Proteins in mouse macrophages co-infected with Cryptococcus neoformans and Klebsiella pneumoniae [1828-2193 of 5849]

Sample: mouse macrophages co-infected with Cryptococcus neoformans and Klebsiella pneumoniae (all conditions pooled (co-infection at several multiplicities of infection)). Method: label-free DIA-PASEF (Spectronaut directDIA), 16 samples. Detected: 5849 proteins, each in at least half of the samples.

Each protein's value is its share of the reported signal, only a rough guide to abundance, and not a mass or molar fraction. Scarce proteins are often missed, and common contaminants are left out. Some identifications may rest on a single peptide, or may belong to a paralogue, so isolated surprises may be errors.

Proteasome subunit beta type-3 (Psmb3): 55 ppm; EARP and GARP complex-interacting protein 1 (Eipr1): 55 ppm; Dual E2 ubiquitin-conjugating enzyme/E3 ubiquitin-protein ligase BIRC6 (Birc6): 55 ppm; Cathepsin E (Ctse): 55 ppm; Serine/threonine-protein phosphatase 2A catalytic subunit alpha isoform (Ppp2ca): 55 ppm; CLIP-associating protein 2 (Clasp2): 55 ppm; Dual specificity mitogen-activated protein kinase kinase 1 (Map2k1): 55 ppm; Sorting nexin-12 (Snx12): 55 ppm; Acyl-coenzyme A thioesterase 9, mitochondrial (Acot9): 55 ppm; Methylcrotonoyl-CoA carboxylase subunit alpha, mitochondrial (Mccc1): 55 ppm; Dynactin subunit 3 (Dctn3): 55 ppm; Protein IWS1 homolog (Iws1): 55 ppm; Interferon regulatory factor 2-binding protein 2 (Irf2bp2): 54 ppm; 2,4-dienoyl-CoA reductase [(3E)-enoyl-CoA-producing], mitochondrial (Decr1): 54 ppm; Deubiquitinating protein VCPIP1 (Vcpip1): 54 ppm; Serine protease HTRA2, mitochondrial (Htra2): 54 ppm; Ribosomal biogenesis protein LAS1L (Las1l): 54 ppm; Ubiquitin carboxyl-terminal hydrolase 9X (Usp9x): 54 ppm; Lymphocyte-specific helicase (Hells): 54 ppm; WD repeat-containing protein 46 (Wdr46): 54 ppm; Glutathione peroxidase 1 (Gpx1): 54 ppm; Ubiquitin-like modifier-activating enzyme 5 (Uba5): 54 ppm; Ribosome biogenesis protein SLX9 homolog (Slx9): 54 ppm; Ribosomal protein, putative (CNJ02260) from Cryptococcus neoformans: 54 ppm; Probable cytosolic iron-sulfur protein assembly protein CIAO1 (Ciao1): 54 ppm.
Aldehyde dehydrogenase family 16 member A1 (Aldh16a1): 54 ppm; Transmembrane 9 superfamily member 4 (Tm9sf4): 54 ppm; Spectrin alpha chain, non-erythrocytic 1 (Sptan1): 54 ppm; Endophilin-A2 (Sh3gl1): 54 ppm; Large ribosomal subunit protein mL43 (Mrpl43): 54 ppm; tRNA (guanine(26)-N(2))-dimethyltransferase (Trmt1): 54 ppm; Isoaspartyl peptidase/L-asparaginase (Asrgl1): 54 ppm; Parafibromin (Cdc73): 54 ppm; Superkiller complex protein 8 (Skic8): 54 ppm; Proteasome assembly chaperone 3 (Psmg3): 54 ppm; ATP-dependent RNA helicase DDX24 (Ddx24): 54 ppm; THO complex subunit 4 (Alyref): 53 ppm; Charged multivesicular body protein 4b (Chmp4b): 53 ppm; Mannose-1-phosphate guanylyltransferase catalytic subunit beta (Gmppb): 53 ppm; Uroporphyrinogen decarboxylase (Urod): 53 ppm; Nuclear pore membrane glycoprotein 210 (Nup210): 53 ppm; Nuclear pore complex protein Nup85 (Nup85): 53 ppm; Cullin-1 (Cul1): 53 ppm; Src kinase-associated phosphoprotein 2 (Skap2): 53 ppm; Small subunit processome component 20 homolog (Utp20): 53 ppm; Large ribosomal subunit protein mL62 (Mrpl58): 53 ppm; Rho GTPase-activating protein 45 (Arhgap45): 53 ppm; Nuclear pore complex protein Nup107 (Nup107): 53 ppm; ATP-binding cassette sub-family B member 6 (Abcb6): 53 ppm; Mediator of RNA polymerase II transcription subunit 18 (Med18): 53 ppm.
Disco-interacting protein 2 homolog B (Dip2b): 53 ppm; Dehydrogenase/reductase SDR family member 4 (Dhrs4): 53 ppm; NADH dehydrogenase [ubiquinone] 1 alpha subcomplex subunit 7 (Ndufa7): 53 ppm; ADP-ribosylation factor GTPase-activating protein 2 (Arfgap2): 53 ppm; Cytochrome c oxidase subunit (CNF01340) from Cryptococcus neoformans: 53 ppm; ATP-dependent RNA helicase DHX30 (Dhx30): 53 ppm; Gamma-parvin (Parvg): 53 ppm; Ras association domain-containing protein 2 (Rassf2): 53 ppm; DNA-directed RNA polymerases I and III subunit RPAC2 (Polr1d): 53 ppm; E3 ubiquitin/ISG15 ligase TRIM25 (Trim25): 53 ppm; Fibroblast growth factor 2 (Fgf2): 53 ppm; Kynurenine--oxoglutarate transaminase 1 (Kyat1): 53 ppm; Ubiquitin-conjugating enzyme E2 E1 (Ube2e1): 52 ppm; Coiled-coil and C2 domain-containing protein 1B (Cc2d1b): 52 ppm; Bystin (Bysl): 52 ppm; Tropomyosin beta chain (Tpm2): 52 ppm; Calumenin (Calu): 52 ppm; PRA1 family protein 2 (Praf2): 52 ppm; Casein kinase II subunit alpha' (Csnk2a2): 52 ppm; Activator of basal transcription 1 (Abt1): 52 ppm; Syntaxin-12 (Stx12): 52 ppm; Serine/arginine-rich splicing factor 10 (Srsf10): 52 ppm; Uridine-cytidine kinase 2 (Uck2): 52 ppm; DNA repair protein RAD50 (Rad50): 52 ppm; Ester hydrolase C11orf54 homolog (Q91V76): 52 ppm.
Cathepsin K (Ctsk): 52 ppm; YTH domain-containing family protein 3 (Ythdf3): 52 ppm; Ubiquitin carboxyl-terminal hydrolase 10 (Usp10): 52 ppm; Protein argonaute-2 (Ago2): 52 ppm; Calpain-1 catalytic subunit (Capn1): 52 ppm; Putative peptidyl-tRNA hydrolase PTRHD1 (Ptrhd1): 52 ppm; CD180 antigen (Cd180): 52 ppm; Cyclin-dependent kinase 18 (Cdk18): 52 ppm; DCN1-like protein 5 (Dcun1d5): 52 ppm; 40S ribosomal protein S21 (CND04200) from Cryptococcus neoformans: 52 ppm; Protein dpy-30 homolog (Dpy30): 52 ppm; Flavin reductase (NADPH) (Blvrb): 52 ppm; Huntingtin-interacting protein 1 (Hip1): 52 ppm; SLIT-ROBO Rho GTPase-activating protein 2 (Srgap2): 52 ppm; Intraflagellar transport protein 22 homolog (Ift22): 51 ppm; Endonuclease G, mitochondrial (Endog): 51 ppm; WD repeat-containing protein 48 (Wdr48): 51 ppm; DNA-directed RNA polymerases I, II, and III subunit RPABC3 (Polr2h): 51 ppm; Serine/threonine-protein kinase 24 (Stk24): 51 ppm; BRISC and BRCA1-A complex member 2 (Babam2): 51 ppm; Phosphatase, putative (CNC02470) from Cryptococcus neoformans: 51 ppm; Signal recognition particle 9 kDa protein (Srp9): 51 ppm; RNA-binding protein 34 (Rbm34): 51 ppm; Surfeit locus protein 6 (Surf6): 51 ppm; 2',5'-phosphodiesterase 12 (Pde12): 51 ppm.
AP-3 complex subunit mu-1 (Ap3m1): 51 ppm; Complement C3 (C3): 51 ppm; Very long-chain specific acyl-CoA dehydrogenase, mitochondrial (Acadvl): 51 ppm; Rab-like protein 3 (Rabl3): 51 ppm; ABI gene family member 3 (Abi3): 51 ppm; Septin-11 (Septin11): 51 ppm; Mitochondrial proton/calcium exchanger protein (Letm1): 51 ppm; Pre-mRNA-splicing factor 38A (Prpf38a): 51 ppm; von Willebrand factor A domain-containing protein 8 (Vwa8): 51 ppm; ADP/ATP translocase (CNM01090) from Cryptococcus neoformans: 51 ppm; Small ribosomal subunit protein uS9m (Mrps9): 51 ppm; WD repeat-containing protein 70 (Wdr70): 50 ppm; Proto-oncogene vav (Vav1): 50 ppm; DNA mismatch repair protein Msh2 (Msh2): 50 ppm; Cytochrome c oxidase subunit 1 (Mtco1): 50 ppm; Growth hormone-inducible transmembrane protein (Ghitm): 50 ppm; Quinone oxidoreductase-like protein 1 (Cryzl1): 50 ppm; Alpha-ketoglutarate dehydrogenase component 4 (Kgd4): 50 ppm; Large ribosomal subunit protein uL14m (Mrpl14): 50 ppm; Dual specificity protein phosphatase 3 (Dusp3): 50 ppm; LRP chaperone MESD (Mesd): 50 ppm; Alpha-adducin (Add1): 50 ppm; Zinc finger Ran-binding domain-containing protein 2 (Zranb2): 50 ppm; RNA-binding protein PNO1 (Pno1): 50 ppm; Synaptogyrin-1 (Syngr1): 50 ppm.
Solute carrier family 12 member 7 (Slc12a7): 50 ppm; Dolichyl-diphosphooligosaccharide--protein glycosyltransferase subunit DAD1 (Dad1): 49 ppm; FK506-binding protein 1 (FPR1) from Cryptococcus neoformans: 49 ppm; Double-strand break repair protein MRE11 (Mre11): 49 ppm; Sodium/potassium-transporting ATPase subunit alpha-4 (Atp1a4): 49 ppm; Sp110 nuclear body protein (Sp110): 49 ppm; Rap1 GTPase-GDP dissociation stimulator 1 (Rap1gds1): 49 ppm; Copine-1 (Cpne1): 49 ppm; Translation initiation factor eIF2B subunit beta (Eif2b2): 49 ppm; NmrA-like family domain-containing protein 1 (Nmral1): 49 ppm; Mitotic spindle assembly checkpoint protein MAD1 (Mad1l1): 49 ppm; NLR family member X1 (Nlrx1): 49 ppm; Lysophosphatidic acid phosphatase type 6 (Acp6): 49 ppm; ADP-ribosylation factor-like protein 6-interacting protein 1 (Arl6ip1): 49 ppm; DnaJ homolog subfamily B member 1 (Dnajb1): 49 ppm; Histone-arginine methyltransferase CARM1 (Carm1): 49 ppm; Cell growth-regulating nucleolar protein (Lyar): 49 ppm; Acyl-CoA dehydrogenase family member 10 (Acad10): 49 ppm; SWI/SNF-related matrix-associated actin-dependent regulator of chromatin subfamily B member 1 (Smarcb1): 49 ppm; Deoxyhypusine hydroxylase (Dohh): 49 ppm; Large subunit GTPase 1 homolog (Lsg1): 49 ppm; tRNA methyltransferase 10 homolog C (Trmt10c): 49 ppm; Tubulin--tyrosine ligase-like protein 12 (Ttll12): 49 ppm; Small ribosomal subunit protein uS2m (Mrps2): 49 ppm; Dihydroorotate dehydrogenase (quinone), mitochondrial (Dhodh): 49 ppm.
GDP-mannose 4,6 dehydratase (Gmds): 48 ppm; Integrin alpha-5 (Itga5): 48 ppm; Small ribosomal subunit protein bS6m (Mrps6): 48 ppm; Torsin-1A-interacting protein 1 (Tor1aip1): 48 ppm; Protein ELYS (Ahctf1): 48 ppm; Survival of motor neuron-related-splicing factor 30 (Smndc1): 48 ppm; Influenza virus NS1A-binding protein homolog (Ivns1abp): 48 ppm; U4/U6.U5 small nuclear ribonucleoprotein 27 kDa protein (Snrnp27): 48 ppm; Mitochondrial import inner membrane translocase subunit TIM16 (Pam16): 48 ppm; DNA polymerase alpha subunit B (Pola2): 48 ppm; Dedicator of cytokinesis protein 7 (Dock7): 48 ppm; U4/U6 small nuclear ribonucleoprotein Prp4 (Prpf4): 48 ppm; 3-ketodihydrosphingosine reductase (Kdsr): 48 ppm; NADH dehydrogenase [ubiquinone] iron-sulfur protein 2, mitochondrial (Ndufs2): 48 ppm; Signal transducer and transcription activator 6 (Stat6): 48 ppm; Pumilio homolog 1 (Pum1): 48 ppm; Ubiquitin conjugation factor E4 B (Ube4b): 48 ppm; Pleckstrin homology domain-containing family O member 2 (Plekho2): 48 ppm; Serine/threonine-protein phosphatase 4 regulatory subunit 1 (Ppp4r1): 48 ppm; Signal peptidase complex subunit 3 (Spcs3): 48 ppm; Myoferlin (Myof): 48 ppm; Cell cycle and apoptosis regulator protein 2 (Ccar2): 48 ppm; Nucleolar complex protein 3 homolog (Noc3l): 48 ppm; Emerin (Emd): 48 ppm; Serine/threonine-protein kinase PLK1 (Plk1): 47 ppm.
Zinc finger CCHC domain-containing protein 8 (Zcchc8): 47 ppm; Crk-like protein (Crkl): 47 ppm; THO complex subunit 2 (Thoc2): 47 ppm; DNA replication complex GINS protein SLD5 (Gins4): 47 ppm; ER membrane protein complex subunit 4 (Emc4): 47 ppm; [F-actin]-monooxygenase MICAL1 (Mical1): 47 ppm; COP9 signalosome complex subunit 3 (Cops3): 47 ppm; Serine/threonine-protein phosphatase 6 regulatory subunit 3 (Ppp6r3): 47 ppm; Inorganic phosphate transporter, putative (CNN01030) from Cryptococcus neoformans: 47 ppm; Hepatocyte growth factor-regulated tyrosine kinase substrate (Hgs): 47 ppm; Deoxynucleotidyltransferase terminal-interacting protein 2 (Dnttip2): 47 ppm; m7GpppX diphosphatase (Dcps): 47 ppm; tRNA N6-adenosine threonylcarbamoyltransferase (Osgep): 47 ppm; Ribonuclease P protein subunit p30 (Rpp30): 47 ppm; Serine/threonine-protein kinase TAO1 (Taok1): 47 ppm; Oxysterol-binding protein 1 (Osbp): 47 ppm; ATP-dependent 6-phosphofructokinase, muscle type (Pfkm): 47 ppm; Microsomal glutathione S-transferase 1 (Mgst1): 47 ppm; Small ribosomal subunit protein mS27 (Mrps27): 47 ppm; Nucleolar protein 6 (Nol6): 47 ppm; Acid ceramidase (Asah1): 47 ppm; Syntenin-1 (Sdcbp): 47 ppm; Mitochondrial Rho GTPase 1 (Rhot1): 47 ppm; Striatin (Strn): 47 ppm; Receptor-interacting serine/threonine-protein kinase 3 (Ripk3): 47 ppm.
Ubiquitin-conjugating enzyme E2 variant 2 (Ube2v2): 47 ppm; SH3 domain-binding protein 1 (Sh3bp1): 47 ppm; Cytochrome b-245 light chain (Cyba): 47 ppm; Bromodomain-containing protein 3 (Brd3): 47 ppm; Ubiquitin carboxyl-terminal hydrolase MINDY-1 (Mindy1): 46 ppm; RNA-binding protein 7 (Rbm7): 46 ppm; Pyruvate carboxylase, mitochondrial (Pc): 46 ppm; Ragulator complex protein LAMTOR3 (Lamtor3): 46 ppm; Leucine-rich repeat flightless-interacting protein 1 (Lrrfip1): 46 ppm; Transmembrane protein 214 (Tmem214): 46 ppm; Lymphocyte antigen 6E (Ly6e): 46 ppm; Cytochrome c oxidase subunit 7A2, mitochondrial (Cox7a2): 46 ppm; Dehydrogenase/reductase SDR family member 7B (Dhrs7b): 46 ppm; Growth factor receptor-bound protein 2 (Grb2): 46 ppm; NADH dehydrogenase [ubiquinone] 1 beta subcomplex subunit 3 (Ndufb3): 46 ppm; C-type lectin domain family 10 member A (Clec10a): 46 ppm; Bcl-2 homologous antagonist/killer (Bak1): 46 ppm; Transcriptional repressor p66 alpha (Gatad2a): 46 ppm; E3 ubiquitin-protein ligase RBX1 (Rbx1): 46 ppm; Adenylate kinase isoenzyme 6 (Ak6): 46 ppm; COMM domain-containing protein 7 (Commd7): 46 ppm; Serum paraoxonase/lactonase 3 (Pon3): 46 ppm; Beta-catenin-like protein 1 (Ctnnbl1): 46 ppm; Scaffold attachment factor B2 (Safb2): 46 ppm; P2X purinoceptor 4 (P2rx4): 46 ppm.
BolA-like protein 1 (Bola1): 46 ppm; Cytoplasmic dynein 1 light intermediate chain 2 (Dync1li2): 45 ppm; SUN domain-containing protein 2 (Sun2): 45 ppm; High affinity immunoglobulin gamma Fc receptor I (Fcgr1): 45 ppm; COP9 signalosome complex subunit 2 (Cops2): 45 ppm; Rho guanine nucleotide exchange factor 7 (Arhgef7): 45 ppm; [Pyruvate dehydrogenase (acetyl-transferring)] kinase isozyme 3, mitochondrial (Pdk3): 45 ppm; Protein strawberry notch homolog 1 (Sbno1): 45 ppm; Ribosomal protein eL22-like 1 (Rpl22l1): 45 ppm; Leucine-rich repeat-containing protein 58 (Lrrc58): 45 ppm; Immunity-related GTPase family Q protein (Irgq): 45 ppm; GEM-interacting protein (Gmip): 45 ppm; Transmembrane protein 11, mitochondrial (Tmem11): 45 ppm; Tax1-binding protein 3 (Tax1bp3): 45 ppm; Serine/threonine-protein phosphatase 6 catalytic subunit (Ppp6c): 45 ppm; SRSF protein kinase 1 (Srpk1): 45 ppm; Serine/arginine-rich splicing factor 5 (Srsf5): 45 ppm; C-X-C motif chemokine 10 (Cxcl10): 45 ppm; RNA-binding motif, single-stranded-interacting protein 1 (Rbms1): 45 ppm; Activity-dependent neuroprotector homeobox protein (Adnp): 45 ppm; F-actin-capping protein subunit alpha-1 (Capza1): 45 ppm; Alpha-taxilin (Txlna): 45 ppm; Condensin complex subunit 2 (Ncaph): 45 ppm; Protein NDRG3 (Ndrg3): 45 ppm; Ubiquinol-cytochrome c reductase complex assembly factor 1 (Uqcc1): 45 ppm.
Arf-GAP with coiled-coil, ANK repeat and PH domain-containing protein 2 (Acap2): 45 ppm; Programmed cell death protein 2 (Pdcd2): 45 ppm; Exosome complex component RRP41 (Exosc4): 45 ppm; Syntaxin-4 (Stx4): 44 ppm; NADH dehydrogenase [ubiquinone] 1 beta subcomplex subunit 10 (Ndufb10): 44 ppm; Cullin-2 (Cul2): 44 ppm; GA-binding protein alpha chain (Gabpa): 44 ppm; 40S ribosomal protein S7 (CNI01120) from Cryptococcus neoformans: 44 ppm; Kinesin-like protein KIF2C (Kif2c): 44 ppm; GRB10-interacting GYF protein 2 (Gigyf2): 44 ppm; Double-strand-break repair protein rad21 homolog (Rad21): 44 ppm; Ribosomal protein S6 kinase alpha-1 (Rps6ka1): 44 ppm; N-alpha-acetyltransferase 30 (Naa30): 44 ppm; Centromere protein V (Cenpv): 44 ppm; Proteasome activator complex subunit 2 (Psme2): 44 ppm; Tubulin gamma-1 chain (Tubg1/Tubg2): 44 ppm; Mitochondrial 10-formyltetrahydrofolate dehydrogenase (Aldh1l2): 44 ppm; Protein Wiz (Wiz): 44 ppm; Mitochondrial import inner membrane translocase subunit Tim8 B (Timm8b): 44 ppm; Leucine-rich repeat- and IQ domain-containing protein 1 (Lrriq1): 44 ppm; L-xylulose reductase (Dcxr): 44 ppm; Protein polybromo-1 (Pbrm1): 44 ppm; CTP synthase 2 (Ctps2): 44 ppm; Large ribosomal subunit protein uL24m (Mrpl24): 44 ppm; Carboxypeptidase D (Cpd): 44 ppm.
Ubiquitin carboxyl-terminal hydrolase 8 (Usp8): 44 ppm; Protein NipSnap homolog 1 (Nipsnap1): 44 ppm; DNA repair protein XRCC1 (Xrcc1): 44 ppm; DCC-interacting protein 13-alpha (Appl1): 44 ppm; Polyglutamine-binding protein 1 (Pqbp1): 44 ppm; Probable RNA-binding protein EIF1AD (Eif1ad): 44 ppm; Thioredoxin-related transmembrane protein 2 (Tmx2): 44 ppm; Exportin-5 (Xpo5): 44 ppm; Microtubule nucleation factor SSNA1 (Ssna1): 44 ppm; Lysosomal alpha-mannosidase (Man2b1): 44 ppm; Ras-related protein Rab-8B (Rab8b): 44 ppm; Retinoid-inducible serine carboxypeptidase (Scpep1): 44 ppm; Uncharacterized protein (CNE01340) from Cryptococcus neoformans: 44 ppm; Dynactin subunit 4 (Dctn4): 43 ppm; DnaJ homolog subfamily C member 24 (Dnajc24): 43 ppm; (3R)-3-hydroxyacyl-CoA dehydrogenase (Hsd17b8): 43 ppm; Endoplasmic reticulum aminopeptidase 1 (Erap1): 43 ppm; Ran-binding protein 10 (Ranbp10): 43 ppm; Heat shock factor-binding protein 1 (Hsbp1): 43 ppm; Hydrogen-transporting ATP synthase, putative (CNC05260) from Cryptococcus neoformans: 43 ppm; Nucleolar protein 12 (Nol12): 43 ppm; Transportin-3 (Tnpo3): 43 ppm; Nucleolar GTP-binding protein 2 (Gnl2): 43 ppm; Phosphatidylinositol 4-kinase alpha (Pi4ka): 43 ppm; ADP/ATP translocase (CNM01080) from Cryptococcus neoformans: 43 ppm.
Arrestin domain-containing protein 1 (Arrdc1): 43 ppm; Endoplasmic reticulum transmembrane helix translocase (Atp13a1): 43 ppm; Histone deacetylase 1 (Hdac1): 43 ppm; U6 snRNA-associated Sm-like protein LSm2 (Lsm2): 43 ppm; DNA-directed RNA polymerase I subunit RPA1 (Polr1a): 43 ppm; B-cell CLL/lymphoma 7 protein family member C (Bcl7c): 43 ppm; Protein FAM91A1 (Fam91a1): 43 ppm; Proteasomal ubiquitin receptor ADRM1 (Adrm1): 43 ppm; Ribosome-releasing factor 2, mitochondrial (Gfm2): 43 ppm; NADPH:adrenodoxin oxidoreductase, mitochondrial (Fdxr): 43 ppm; Mini-chromosome maintenance complex-binding protein (Mcmbp): 43 ppm; Pre-mRNA-splicing factor SPF27 (Bcas2): 43 ppm; Nuclear receptor coactivator 5 (Ncoa5): 43 ppm; Cyclin-dependent kinase 4 (Cdk4): 43 ppm; Mitochondrial import inner membrane translocase subunit Tim22 (Timm22): 43 ppm; Protein O-GlcNAcase (Oga): 43 ppm; RWD domain-containing protein 4 (Rwdd4): 43 ppm; eEF1A lysine and N-terminal methyltransferase (Mettl13): 43 ppm; Histone PARylation factor 1 (Hpf1): 43 ppm; RNA-binding protein 27 (Rbm27): 43 ppm; Kinesin-like protein KIFC1 (Kifc1): 43 ppm; Small ubiquitin-related modifier 1 (Sumo1): 42 ppm; Protein phosphatase methylesterase 1 (Ppme1): 42 ppm; Nischarin (Nisch): 42 ppm; Putative helicase MOV-10 (Mov10): 42 ppm.
YTH domain-containing family protein 1 (Ythdf1): 42 ppm; Prostaglandin reductase 1 (Ptgr1): 42 ppm; Unconventional myosin-XVIIIa (Myo18a): 42 ppm; Ubiquitin-conjugating enzyme E2 D1 (Ube2d1): 42 ppm; Myeloid differentiation primary response protein MyD88 (Myd88): 42 ppm; Ubiquinone biosynthesis monooxygenase COQ6, mitochondrial (Coq6): 42 ppm; Probable ATP-dependent RNA helicase DDX10 (Ddx10): 42 ppm; Protein Niban 1 (Niban1): 42 ppm; Uncharacterized protein C11orf98 homolog (Q9D937): 42 ppm; Large ribosomal subunit protein bL27m (Mrpl27): 42 ppm; UAP56-interacting factor (Fyttd1): 42 ppm; tRNA pseudouridine synthase Pus10 (Pus10): 42 ppm; DNA-binding protein Ikaros (Ikzf1): 42 ppm; Lysosomal acid lipase/cholesteryl ester hydrolase (Lipa): 42 ppm; Liprin-beta-1 (Ppfibp1): 42 ppm; NADH dehydrogenase [ubiquinone] 1 alpha subcomplex subunit 9, mitochondrial (Ndufa9): 42 ppm; NADH dehydrogenase [ubiquinone] 1 beta subcomplex subunit 7 (Ndufb7): 42 ppm; Elongator complex protein 3 (Elp3): 42 ppm; tRNA endonuclease ANKZF1 (Ankzf1): 42 ppm; Dynein light chain 1, cytoplasmic (Dynll1): 42 ppm; Acylglycerol kinase, mitochondrial (Agk): 42 ppm; Mitochondrial import inner membrane translocase subunit Tim23 (Timm23): 42 ppm; Serine/threonine-protein phosphatase 2B catalytic subunit beta isoform (Ppp3cb): 42 ppm; Adaptin ear-binding coat-associated protein 2 (Necap2): 42 ppm; ATP-dependent RNA helicase DDX51 (Ddx51): 42 ppm.
Ezrin (Ezr): 42 ppm; YTH domain-containing family protein 2 (Ythdf2): 42 ppm; Coatomer subunit gamma-2 (Copg2): 42 ppm; Mannose-P-dolichol utilization defect 1 protein (Mpdu1): 42 ppm; WD repeat and FYVE domain-containing protein 1 (Wdfy1): 42 ppm; Serine/threonine-protein phosphatase CPPED1 (Cpped1): 42 ppm; PRCDNA35, putative (CNA06350) from Cryptococcus neoformans: 42 ppm; WD repeat- and FYVE domain-containing protein 4 (Wdfy4): 42 ppm; Calcium-binding protein 39 (Cab39): 42 ppm; Phosphorylated adapter RNA export protein (Phax): 42 ppm; SWI/SNF-related matrix-associated actin-dependent regulator of chromatin subfamily D member 2 (Smarcd2): 42 ppm; Regulator of nonsense transcripts 2 (Upf2): 42 ppm; 5'-AMP-activated protein kinase subunit gamma-1 (Prkag1): 42 ppm; Wings apart-like protein homolog (Wapl): 42 ppm; Protein disulfide-isomerase A5 (Pdia5): 42 ppm; Inositol 1,4,5-trisphosphate-gated calcium channel ITPR1 (Itpr1): 42 ppm.